ACBD3, Uncharacterized protein in Gallus gallus

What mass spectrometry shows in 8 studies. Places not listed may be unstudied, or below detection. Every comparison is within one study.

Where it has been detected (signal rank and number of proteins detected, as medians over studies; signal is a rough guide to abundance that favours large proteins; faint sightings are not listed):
bursa of Fabricius (Gallus gallus with Reticuloendotheliosis virus) [rank 1200 of 5600 (1 study)]
brain [rank 2000 of 6300 (1 study)]
DT40 cells [rank 2000 of 5100 (2 studies, 1600 to 2300)]
midbrain [rank 2100 of 5800 (1 study)]
liver [rank 2100 of 5300 (1 study)]
chondrogenic micromass culture [rank 2200 of 5900 (1 study)]
embryonic fibroblasts [rank 1500 of 2300 (1 study)]

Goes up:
chondrogenic micromass cultures from chicken embryonic limb bud chondroprogenitor cells | day 15 vs day 1 of chondrogenic culture | 2.2× (n=3)
chondrogenic micromass cultures from chicken embryonic limb bud chondroprogenitor cells | day 6 vs day 1 of chondrogenic culture | 1.9× (n=3)